Title: Caenorhabditis elegans ribose-phosphate diphosphokinase (CELE_R151.2) [Q6AHR3]

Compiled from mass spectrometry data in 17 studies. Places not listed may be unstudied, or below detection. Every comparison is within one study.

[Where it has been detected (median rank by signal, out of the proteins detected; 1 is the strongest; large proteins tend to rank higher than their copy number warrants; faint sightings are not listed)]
- whole body  #580 of 5100 (3 studies, 460 to 650)
- larva  #510 of 3300 (1 study)
- dauer larva  #560 of 3100 (1 study)
- whole animal  #690 of 4100 (2 studies, 680 to 700)
- intestine  #540 of 2100 (1 study)
- whole body (Caenorhabditis elegans with Salmonella enterica)  #220 of 320 (1 study)
- young adult  #900 of 5200 (2 studies, 550 to 1300)
- adult worm  #680 of 2100 (1 study)
- gonad  #780 of 2500 (1 study)
- whole organism  #1000 of 3800 (3 studies, 440 to 1600)

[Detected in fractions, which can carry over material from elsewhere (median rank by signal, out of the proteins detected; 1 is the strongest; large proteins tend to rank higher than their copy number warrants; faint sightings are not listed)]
- whole-animal lysate, insoluble fraction  #550 of 2700 (1 study)
- whole-animal lysate, soluble fraction  #910 of 4000 (1 study)

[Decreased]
- adult day 10 vs adult day 5 [single whole adult Caenorhabditis elegans worms]: 1.5× (n=10)
- UV-B (60 mJ/cm2, 6 h) vs mock treatment [whole L1 larvae of Caenorhabditis elegans (wild type N2)]: 1.9× (n=5)
- UV-B (60 mJ/cm2, 6 h) vs mock treatment [whole L1 larvae of Caenorhabditis elegans lin-52(n771) mutants]: 1.7× (n=5)

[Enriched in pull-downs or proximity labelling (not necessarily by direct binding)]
- TurboID::PRG-1 pull-down vs TurboID::PIE-1 3'UTR control [TurboID proximity-labelling pull-downs from adult Caenorhabditis elegans]: 2.3× (n=3)

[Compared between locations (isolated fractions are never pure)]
- gonad vs intestine, single-worm tissue [Caenorhabditis elegans]: 2.3× lower (n=6)
- gonad vs intestine, tissue pooled from five worms [Caenorhabditis elegans]: 3.8× lower (n=4)
- gonad vs intestine [Caenorhabditis elegans]: 5.9× lower (n=3)